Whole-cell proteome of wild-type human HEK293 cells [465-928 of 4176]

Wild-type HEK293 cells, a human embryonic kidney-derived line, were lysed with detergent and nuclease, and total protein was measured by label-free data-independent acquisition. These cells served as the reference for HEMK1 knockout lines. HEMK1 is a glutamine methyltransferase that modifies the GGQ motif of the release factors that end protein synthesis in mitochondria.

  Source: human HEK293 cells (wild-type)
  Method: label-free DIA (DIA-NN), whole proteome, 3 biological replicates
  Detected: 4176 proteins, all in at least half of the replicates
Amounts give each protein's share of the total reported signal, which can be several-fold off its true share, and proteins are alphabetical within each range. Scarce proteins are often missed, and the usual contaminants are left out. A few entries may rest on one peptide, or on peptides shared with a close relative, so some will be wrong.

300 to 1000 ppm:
Low molecular weight phosphotyrosine protein phosphatase (ACP1); Double-stranded RNA-specific adenosine deaminase (ADAR); Apoptosis-inducing factor 1, mitochondrial (AIFM1); Acidic leucine-rich nuclear phosphoprotein 32 family member A (ANP32A); ATP synthase F(1) complex subunit alpha, mitochondrial (ATP5F1A); ATP synthase F(0) complex subunit e, mitochondrial (ATP5ME); V-type proton ATPase subunit S1 (ATP6AP1); V-type proton ATPase subunit B, brain isoform (ATP6V1B2); Bystin (BYSL); UPF0696 protein C11orf68 (C11orf68); Complement component 1 Q subcomponent-binding protein, mitochondrial (C1QBP); Calumenin (CALU); Carbonyl reductase [NADPH] 1 (CBR1); Coiled-coil and C2 domain-containing protein 1A (CC2D1A); T-complex protein 1 subunit beta (CCT2); Cyclin-dependent kinase inhibitor 2A (CDKN2A); Cofilin-2 (CFL2); Charged multivesicular body protein 2b (CHMP2B); Coatomer subunit gamma-1 (COPG1); Cytochrome c oxidase subunit 4 isoform 1, mitochondrial (COX4I1); Cleavage and polyadenylation specificity factor subunit 7 (CPSF7); C-terminal-binding protein 1 (CTBP1); dCTP pyrophosphatase 1 (DCTPP1); DNA damage-binding protein 1 (DDB1); Probable ATP-dependent RNA helicase DDX27 (DDX27); Probable ATP-dependent RNA helicase DDX46 (DDX46); Probable ATP-dependent RNA helicase DDX47 (DDX47); Probable ATP-dependent RNA helicase DDX5 (DDX5); Dihydrolipoyl dehydrogenase, mitochondrial (DLD).
Destrin (DSTN); Deoxyuridine 5'-triphosphate nucleotidohydrolase, mitochondrial (DUT); Endothelial differentiation-related factor 1 (EDF1); 116 kDa U5 small nuclear ribonucleoprotein component (EFTUD2); EH domain-containing protein 4 (EHD4); Band 4.1-like protein 2 (EPB41L2); Epiplakin (EPPK1); Endoplasmic reticulum resident protein 29 (ERP29); Filamin-C (FLNC); Polypeptide N-acetylgalactosaminyltransferase 2 (GALNT2); Glutamate dehydrogenase 1, mitochondrial (GLUD1); GMP synthase [glutamine-hydrolyzing] (GMPS); Aspartate aminotransferase, mitochondrial (GOT2); Glutathione synthetase (GSS); Histone H2A type 1-B/E (H2AC4); Hepatoma-derived growth factor-related protein 2 (HDGFL2); Heterogeneous nuclear ribonucleoprotein A/B (HNRNPAB); Heterogeneous nuclear ribonucleoprotein H3 (HNRNPH3); E3 ubiquitin-protein ligase HUWE1 (HUWE1); Insulin-like growth factor 2 mRNA-binding protein 1 (IGF2BP1); Insulin-like growth factor 2 mRNA-binding protein 2 (IGF2BP2); Immunity-related GTPase family Q protein (IRGQ); Integrin beta-1 (ITGB1); Lysosome-associated membrane glycoprotein 1 (LAMP1); Large ribosomal subunit protein bL12m (MRPL12); Large ribosomal subunit protein bL21m (MRPL21); Large ribosomal subunit protein mL45 (MRPL45); DNA mismatch repair protein Msh2 (MSH2); Protein LYRIC (MTDH).
Bifunctional methylenetetrahydrofolate dehydrogenase/cyclohydrolase, mitochondrial (MTHFD2); Myosin-10 (MYH10); Condensin complex subunit 3 (NCAPG); NADH dehydrogenase [ubiquinone] 1 alpha subcomplex subunit 2 (NDUFA2); NADH dehydrogenase [ubiquinone] 1 beta subcomplex subunit 1 (NDUFB1); NADH dehydrogenase [ubiquinone] iron-sulfur protein 8, mitochondrial (NDUFS8); NAD(P) transhydrogenase, mitochondrial (NNT); 28S rRNA (cytosine(4447)-C(5))-methyltransferase (NOP2); Nuclear protein localization protein 4 homolog (NPLOC4); ADP-sugar pyrophosphatase (NUDT5); 2-oxoglutarate dehydrogenase complex component E1 (OGDH); Obg-like ATPase 1 (OLA1); Succinyl-CoA:3-ketoacid coenzyme A transferase 1, mitochondrial (OXCT1); Serine/threonine-protein kinase PAK 3 (PAK3); Programmed cell death protein 5 (PDCD5); Programmed cell death 6-interacting protein (PDCD6IP); Pyruvate dehydrogenase E1 component subunit beta, mitochondrial (PDHB); Prefoldin subunit 2 (PFDN2); Phosphorylated adapter RNA export protein (PHAX); Prohibitin-2 (PHB2); Peptidyl-prolyl cis-trans isomerase NIMA-interacting 4 (PIN4); Xaa-Arg dipeptidase (PM20D2); DNA-directed RNA polymerase II subunit RPB2 (POLR2B); POTE ankyrin domain family member E (POTEE); Protein phosphatase 1G (PPM1G); Serine/threonine-protein phosphatase PP1-alpha catalytic subunit (PPP1CA); cAMP-dependent protein kinase type II-alpha regulatory subunit (PRKAR2A); Pre-mRNA-processing factor 6 (PRPF6); Protein PRRC2C (PRRC2C).
Proteasome subunit alpha type-3 (PSMA3); Proteasome subunit alpha type-7 (PSMA7); 26S proteasome regulatory subunit 7 (PSMC2); Proteasome activator complex subunit 3 (PSME3); Polypyrimidine tract-binding protein 1 (PTBP1); Tyrosine-protein phosphatase non-receptor type 11 (PTPN11); Pumilio homolog 1 (PUM1); Guanine nucleotide exchange factor MSS4 (RABIF); RNA-binding protein 7 (RBM7); Regulator of chromosome condensation (RCC1); Transcription factor p65 (RELA); Ribonuclease H2 subunit C (RNASEH2C); E3 ubiquitin-protein ligase RNF126 (RNF126); Large ribosomal subunit protein eL20 (RPL18A); Large ribosomal subunit protein eL28 (RPL28); Small ribosomal subunit protein uS17 (RPS11); Small ribosomal subunit protein uS15 (RPS13); Reticulon-4 (RTN4); Protein S100-A11 (S100A11); Scaffold attachment factor B2 (SAFB2); Secernin-1 (SCRN1); Protein SEC13 homolog (SEC13); Septin-9 (SEPTIN9); Splicing factor 3B subunit 2 (SF3B2); Endophilin-B1 (SH3GLB1); SLAIN motif-containing protein 2 (SLAIN2); Sorting nexin-2 (SNX2); Spectrin alpha chain, non-erythrocytic 1 (SPTAN1); Serine/arginine-rich splicing factor 9 (SRSF9).
Single-stranded DNA-binding protein, mitochondrial (SSBP1); Translocon-associated protein subunit delta (SSR4); Surfeit locus protein 6 (SURF6); Threonine--tRNA ligase 1, cytoplasmic (TARS1); Tubulin-folding cofactor B (TBCB); Cytotoxic granule associated RNA binding protein TIA1 (TIA1); Tropomodulin-3 (TMOD3); E3 ubiquitin-protein ligase UHRF1 (UHRF1); Uroporphyrinogen decarboxylase (UROD); Non-selective voltage-gated ion channel VDAC1 (VDAC1); WD repeat-containing protein 18 (WDR18); WD repeat-containing protein 43 (WDR43); ATPase WRNIP1 (WRNIP1); Tyrosine--tRNA ligase, cytoplasmic (YARS1); 14-3-3 protein beta/alpha (YWHAB); Zinc finger protein 428 (ZNF428); Zyxin (ZYX).

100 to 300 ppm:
ATP-binding cassette sub-family E member 1 (ABCE1); Aconitate hydratase, mitochondrial (ACO2); Beta-adducin (ADD2); Adenylosuccinate synthetase isozyme 2 (ADSS2); Mitochondrial inner membrane m-AAA protease component AFG3L2 (AFG3L2); Aldo-keto reductase family 1 member B1 (AKR1B1); Proline-rich AKT1 substrate 1 (AKT1S1); Delta-1-pyrroline-5-carboxylate synthase (ALDH18A1); Acidic leucine-rich nuclear phosphoprotein 32 family member E (ANP32E); Annexin A6 (ANXA6); Methylthioribulose-1-phosphate dehydratase (APIP); MICOS complex subunit MIC26 (APOO).
Coatomer subunit delta (ARCN1); ADP-ribosylation factor GTPase-activating protein 2 (ARFGAP2); Actin-related protein 2/3 complex subunit 5 (ARPC5); Ubiquitin-like-conjugating enzyme ATG3 (ATG3); Sarcoplasmic/endoplasmic reticulum calcium ATPase 2 (ATP2A2); ATP synthase peripheral stalk subunit OSCP, mitochondrial (ATP5PO); V-type proton ATPase subunit H (ATP6V1H); Ataxin-2-like protein (ATXN2L); Bcl2-associated agonist of cell death (BAD); BAR/IMD domain-containing adapter protein 2 (BAIAP2); Bcl-2-associated transcription factor 1 (BCLAF1); Ribosome biogenesis protein BOP1 (BOP1).
BLOC-1-related complex subunit 7 (BORCS7); Bromodomain-containing protein 2 (BRD2); Transcription factor BTF3 (BTF3); Mitotic checkpoint protein BUB3 (BUB3); eIF5-mimic protein 1 (BZW2); UPF0489 protein C5orf22 (C5orf22); Multifunctional protein CAD (CAD); Calpain small subunit 1 (CAPNS1); Caprin-1 (CAPRIN1); F-actin-capping protein subunit alpha-1 (CAPZA1); Calcium-regulated heat-stable protein 1 (CARHSP1); Caspase-7 (CASP7).
Caveolae-associated protein 3 (CAVIN3); Carbonyl reductase [NADPH] 3 (CBR3); Cystathionine beta-synthase (CBS); Cell cycle and apoptosis regulator protein 2 (CCAR2); Coiled-coil domain-containing protein 117 (CCDC117); Coiled-coil domain-containing protein 12 (CCDC12); Thyroid transcription factor 1-associated protein 26 (CCDC59); T-complex protein 1 subunit delta (CCT4); T-complex protein 1 subunit zeta (CCT6A); CD151 antigen (CD151); CD44 antigen (CD44); Cyclin-dependent kinase 11B (CDK11B).
Centrosomal protein of 131 kDa (CEP131); Chromatin assembly factor 1 subunit A (CHAF1A); Chromodomain-helicase-DNA-binding protein 1 (CHD1); Chromodomain-helicase-DNA-binding protein 4 (CHD4); Cytoskeleton-associated protein 5 (CKAP5); Clustered mitochondria protein homolog (CLUH); UMP-CMP kinase (CMPK1); CCR4-NOT transcription complex subunit 1 (CNOT1); Procollagen galactosyltransferase 1 (COLGALT1); Coronin-1B (CORO1B); Coronin-7 (CORO7); Cytochrome c oxidase subunit 6B1 (COX6B1).
Cleavage and polyadenylation specificity factor subunit 6 (CPSF6); Quinone oxidoreductase (CRYZ); Tyrosine-protein kinase CSK (CSK); Cleavage stimulation factor subunit 2 tau variant (CSTF2T); CTTNBP2 N-terminal-like protein (CTTNBP2NL); DDB1- and CUL4-associated factor 13 (DCAF13); Dynactin subunit 1 (DCTN1); ATP-dependent RNA helicase DDX3X (DDX3X); ATP-dependent RNA helicase DDX50 (DDX50); ATP-dependent RNA helicase DDX54 (DDX54); Decreased expression in renal and prostate cancer protein (DERPC); Death-inducer obliterator 1 (DIDO1).
Disks large-associated protein 5 (DLGAP5); DnaJ homolog subfamily A member 3, mitochondrial (DNAJA3); Dipeptidyl peptidase 3 (DPP3); Dihydropyrimidinase-related protein 3 (DPYSL3); Developmentally-regulated GTP-binding protein 1 (DRG1); Thymidylate kinase (DTYMK); Probable rRNA-processing protein EBP2 (EBNA1BP2); Enoyl-CoA hydratase, mitochondrial (ECHS1); Enoyl-CoA delta isomerase 1, mitochondrial (ECI1); EF-hand domain-containing protein D2 (EFHD2); Eukaryotic translation initiation factor 3 subunit D (EIF3D); Eukaryotic translation initiation factor 3 subunit E (EIF3E).
Eukaryotic initiation factor 4A-III (EIF4A3); Gamma-enolase (ENO2); Endosome-associated-trafficking regulator 1 (ENTR1); Transcription and mRNA export factor ENY2 (ENY2); Epidermal growth factor receptor kinase substrate 8-like protein 2 (EPS8L2); ERO1-like protein beta (ERO1B); Electron transfer flavoprotein subunit alpha, mitochondrial (ETFA); Phenylalanine--tRNA ligase beta subunit (FARSB); FAST kinase domain-containing protein 5, mitochondrial (FASTKD5); Adrenodoxin, mitochondrial (FDX1); NADPH:adrenodoxin oxidoreductase, mitochondrial (FDXR); Peptidyl-prolyl cis-trans isomerase FKBP10 (FKBP10).
Peptidyl-prolyl cis-trans isomerase FKBP3 (FKBP3); Peptidyl-prolyl cis-trans isomerase FKBP9 (FKBP9); pre-rRNA 2'-O-ribose RNA methyltransferase FTSJ3 (FTSJ3); GTPase-activating protein and VPS9 domain-containing protein 1 (GAPVD1); Transcriptional repressor p66-beta (GATAD2B); Elongation factor G, mitochondrial (GFM1); Putative glutathione hydrolase 3 proenzyme (GGT3P); Guanine nucleotide-binding protein-like 3 (GNL3); Gephyrin (GPHN); Glucose-6-phosphate isomerase (GPI); Glycogen synthase kinase-3 beta (GSK3B); General transcription factor II-I (GTF2I).
Histone H2B type 1-J (H2BC11); Histidine--tRNA ligase, cytoplasmic (HARS1); Histone deacetylase 7 (HDAC7); Heme-binding protein 1 (HEBP1); Protein HGH1 homolog (HGH1); High mobility group protein B2 (HMGB2); Heterogeneous nuclear ribonucleoprotein F (HNRNPF); Heterogeneous nuclear ribonucleoprotein H (HNRNPH1); Heat shock protein 105 kDa (HSPH1); Hypoxia up-regulated protein 1 (HYOU1); Isocitrate dehydrogenase [NAD] subunit alpha, mitochondrial (IDH3A); Cation-independent mannose-6-phosphate receptor (IGF2R).
Interleukin enhancer-binding factor 3 (ILF3); Ras GTPase-activating-like protein IQGAP1 (IQGAP1); Inositol-3-phosphate synthase 1 (ISYNA1); BTB/POZ domain-containing protein KCTD5 (KCTD5); Lysine-specific demethylase 2A (KDM2A); Uncharacterized protein KIAA2013 (KIAA2013); Kinesin-like protein KIF11 (KIF11); Importin subunit alpha-7 (KPNA6); La-related protein 1 (LARP1); Leucine--tRNA ligase, cytoplasmic (LARS1); LIM and SH3 domain protein 1 (LASP1); Tyrosine-protein kinase Lck (LCK).
Galectin-1 (LGALS1); LIM domain and actin-binding protein 1 (LIMA1); LIM domain-containing protein 1 (LIMD1); Protein lin-7 homolog C (LIN7C); Protein ERGIC-53 (LMAN1); Leucine-rich PPR motif-containing protein, mitochondrial (LRPPRC); Leucine-rich repeat-containing protein 40 (LRRC40); U6 snRNA-associated Sm-like protein LSm8 (LSM8); Protein LTV1 homolog (LTV1); Dual specificity mitogen-activated protein kinase kinase 4 (MAP2K4); MAP7 domain-containing protein 1 (MAP7D1); Microtubule-associated protein 9 (MAP9).
Microtubule-associated protein RP/EB family member 3 (MAPRE3); MARVEL domain-containing protein 1 (MARVELD1); Methionine adenosyltransferase 2 subunit beta (MAT2B); Mediator of DNA damage checkpoint protein 1 (MDC1); Magnesium-dependent phosphatase 1 (MDP1); tRNA (guanine-N(7)-)-methyltransferase (METTL1); Mannosyl-oligosaccharide glucosidase (MOGS); Large ribosomal subunit protein uL13m (MRPL13); Large ribosomal subunit protein uL2m (MRPL2); Large ribosomal subunit protein uL4m (MRPL4); Large ribosomal subunit protein mL43 (MRPL43); Large ribosomal subunit protein mL53 (MRPL53).
Large ribosomal subunit protein mL62 (MRPL58); Small ribosomal subunit protein uS14m (MRPS14); Small ribosomal subunit protein mS23 (MRPS23); Small ribosomal subunit protein bS1m (MRPS28); DNA mismatch repair protein Msh3 (MSH3); DNA mismatch repair protein Msh6 (MSH6); Moesin (MSN); C-1-tetrahydrofolate synthase, cytoplasmic (MTHFD1); Exosome RNA helicase MTR4 (MTREX); Unconventional myosin-VI (MYO6); Nucleosome assembly protein 1-like 4 (NAP1L4); Alpha-soluble NSF attachment protein (NAPA).
RNA cytidine acetyltransferase (NAT10); NAD(P)H-hydrate epimerase (NAXE); Condensin complex subunit 2 (NCAPH); Nuclear receptor coactivator 5 (NCOA5); Protein NDRG3 (NDRG3); NADH dehydrogenase [ubiquinone] 1 alpha subcomplex assembly factor 3 (NDUFAF3); NADH dehydrogenase [ubiquinone] iron-sulfur protein 6, mitochondrial (NDUFS6); Adaptin ear-binding coat-associated protein 2 (NECAP2); Nucleolar and coiled-body phosphoprotein 1 (NOLC1); BOS complex subunit NOMO3 (NOMO3); Puromycin-sensitive aminopeptidase (NPEPPS); Vesicle-fusing ATPase (NSF).
Nucleobindin-2 (NUCB2); Nuclear ubiquitous casein and cyclin-dependent kinase substrate 1 (NUCKS1); Acyl-coenzyme A diphosphatase NUDT19 (NUDT19); FMR1-interacting protein NUFIP2 (NUFIP2); Nuclear pore complex protein Nup153 (NUP153); Nuclear pore complex protein Nup214 (NUP214); Nucleoporin NUP35 (NUP35); Nuclear pore complex protein Nup85 (NUP85); Nuclear pore complex protein Nup93 (NUP93); Nuclear pore complex protein Nup98-Nup96 (NUP98); Pyruvate carboxylase, mitochondrial (PC); Pericentriolar material 1 protein (PCM1).
28 kDa heat- and acid-stable phosphoprotein (PDAP1); 2',5'-phosphodiesterase 12 (PDE12); Protein disulfide-isomerase A6 (PDIA6); Phosphatidylethanolamine-binding protein 1 (PEBP1); Prefoldin subunit 4 (PFDN4); Membrane-associated progesterone receptor component 2 (PGRMC2); Phosphatase and actin regulator 4 (PHACTR4); Phosphatidylinositol 5-phosphate 4-kinase type-2 alpha (PIP4K2A); Pyruvate kinase PKM (PKM); Serine/threonine-protein kinase N1 (PKN1); Plakophilin-2 (PKP2); Polyamine-modulated factor 1 (PMF1).
Bifunctional polynucleotide phosphatase/kinase (PNKP); Pinin (PNN); Pyridoxine-5'-phosphate oxidase (PNPO); DNA-directed RNA polymerase I subunit RPA34 (POLR1G); DNA-directed RNA polymerase II subunit RPB1 (POLR2A); DNA-directed RNA polymerase II subunit RPB3 (POLR2C); Nuclear envelope pore membrane protein POM 121C (POM121C); Amidophosphoribosyltransferase (PPAT); Liprin-alpha-1 (PPFIA1); Peptidyl-prolyl cis-trans isomerase E (PPIE); Peptidyl-prolyl cis-trans isomerase-like 1 (PPIL1); Peptidyl-prolyl cis-trans isomerase-like 3 (PPIL3).
Protein phosphatase 1A (PPM1A); Serine/threonine-protein phosphatase 2A catalytic subunit beta isoform (PPP2CB); Thioredoxin-dependent peroxide reductase, mitochondrial (PRDX3); Peroxiredoxin-5, mitochondrial (PRDX5); Guanine nucleotide-exchange factor SEC12 (PREB); Pre-mRNA-processing factor 19 (PRPF19); Proteasome subunit alpha type-1 (PSMA1); Proteasome subunit alpha type-4 (PSMA4); Proteasome subunit alpha type-6 (PSMA6); 26S proteasome regulatory subunit 4 (PSMC1); 26S proteasome regulatory subunit 6A (PSMC3); 26S proteasome non-ATPase regulatory subunit 2 (PSMD2).
26S proteasome non-ATPase regulatory subunit 9 (PSMD9); Glutamine--tRNA ligase (QARS1); Ras-related protein Rab-11A (RAB11A); Rab3 GTPase-activating protein non-catalytic subunit (RAB3GAP2); Ras-related protein Rab-7a (RAB7A); Small ribosomal subunit protein RACK1 (RACK1); Double-strand-break repair protein rad21 homolog (RAD21); UV excision repair protein RAD23 homolog B (RAD23B); mRNA export factor RAE1 (RAE1); RNA-binding protein Raly (RALY); E3 SUMO-protein ligase RanBP2 (RANBP2); Ribonucleoprotein PTB-binding 1 (RAVER1).
RNA-binding protein 10 (RBM10); RNA-binding protein 4B (RBM4B); Oligoribonuclease, mitochondrial (REXO2); Rho-related GTP-binding protein RhoC (RHOC); E3 ubiquitin-protein ligase RING1 (RING1); E3 ubiquitin-protein ligase RING2 (RNF2); Aminopeptidase B (RNPEP); RNA polymerase II-associated protein 3 (RPAP3); Large ribosomal subunit protein uL1 (RPL10A); Large ribosomal subunit protein uL5 (RPL11); Large ribosomal subunit protein eL21 (RPL21); Large ribosomal subunit protein uL29 (RPL35).
Large ribosomal subunit protein uL18 (RPL5); Large ribosomal subunit protein uL6 (RPL9); Large ribosomal subunit protein uL10 (RPLP0); Regulation of nuclear pre-mRNA domain-containing protein 1A (RPRD1A); Small ribosomal subunit protein eS10 (RPS10); Small ribosomal subunit protein uS10 (RPS20); Ribosome-binding protein 1 (RRBP1); U3 small nucleolar RNA-interacting protein 2 (RRP9); RNA-splicing ligase RtcB homolog (RTCB); Protein SCAF11 (SCAF11); Protein transport protein Sec31A (SEC31A); Selenide, water dikinase 1 (SEPHS1).
SERPINE1 mRNA-binding protein 1 (SERBP1); Splicing factor 3A subunit 3 (SF3A3); Splicing factor 3B subunit 3 (SF3B3); Paired amphipathic helix protein Sin3a (SIN3A); Proton-coupled zinc antiporter SLC30A1 (SLC30A1); Zinc transporter ZIP10 (SLC39A10); Amino acid transporter heavy chain SLC3A2 (SLC3A2); Structural maintenance of chromosomes protein 2 (SMC2); Survival motor neuron protein (SMN1); Synaptosomal-associated protein 29 (SNAP29); U1 small nuclear ribonucleoprotein 70 kDa (SNRNP70); U2 small nuclear ribonucleoprotein A' (SNRPA1).
Small nuclear ribonucleoprotein Sm D1 (SNRPD1); NHP2-like protein 1 (SNU13); Protein SON (SON); C-Jun-amino-terminal kinase-interacting protein 4 (SPAG9); Sorcin (SRI); Signal recognition particle 9 kDa protein (SRP9); SRSF protein kinase 1 (SRPK1); Double-stranded RNA-binding protein Staufen homolog 1 (STAU1); Striatin (STRN); Succinate--CoA ligase [ADP/GDP-forming] subunit alpha, mitochondrial (SUCLG1); Inactive C-alpha-formylglycine-generating enzyme 2 (SUMF2); Transcription elongation factor SPT4 (SUPT4H1).
Heterogeneous nuclear ribonucleoprotein Q (SYNCRIP); Transcription elongation factor A protein 1 (TCEA1); Transcription elongation regulator 1 (TCERG1); T-complex protein 1 subunit alpha (TCP1); Tight junction-associated protein 1 (TJAP1); Transmembrane 9 superfamily member 3 (TM9SF3); Transmembrane protein 230 (TMEM230); 182 kDa tankyrase-1-binding protein (TNKS1BP1); Transportin-2 (TNPO2); Mitochondrial import receptor subunit TOM20 homolog (TOMM20); Mitochondrial import receptor subunit TOM70 (TOMM70); Cellular tumor antigen p53 (TP53).
Tripeptidyl-peptidase 2 (TPP2); Nucleoprotein TPR (TPR); Translationally-controlled tumor protein (TPT1); Heat shock protein 75 kDa, mitochondrial (TRAP1); Trafficking protein particle complex subunit 3 (TRAPPC3); Thyroid receptor-interacting protein 6 (TRIP6); Thiosulfate sulfurtransferase (TST); Tubulin--tyrosine ligase-like protein 12 (TTLL12); Tubulin alpha-4A chain (TUBA4A); Tubulin beta-2A chain (TUBB2A); Thioredoxin domain-containing protein 17 (TXNDC17); Splicing factor U2AF 35 kDa subunit (U2AF1).
Ubiquitin-like modifier-activating enzyme 6 (UBA6); Ubiquitin-like protein 5 (UBL5); Nucleolar transcription factor 1 (UBTF); Protein unc-119 homolog A (UNC119); Ubiquitin carboxyl-terminal hydrolase 14 (USP14); Vesicle-associated membrane protein 3 (VAMP3); Guanine nucleotide exchange factor VAV2 (VAV2); Prefoldin subunit 3 (VBP1); Actin-binding protein WASF2 (WASF2); WW domain-binding protein 11 (WBP11); WAS/WASL-interacting protein family member 2 (WIPF2); Pre-mRNA-splicing regulator WTAP (WTAP).
5'-3' exoribonuclease 2 (XRN2); YLP motif-containing protein 1 (YLPM1); Zinc finger CCCH domain-containing protein 14 (ZC3H14); Zinc finger RNA-binding protein (ZFR); Zinc finger protein 593 (ZNF593); E3 ubiquitin-protein ligase ZNRF2 (ZNRF2); Zinc finger protein ZPR1 (ZPR1).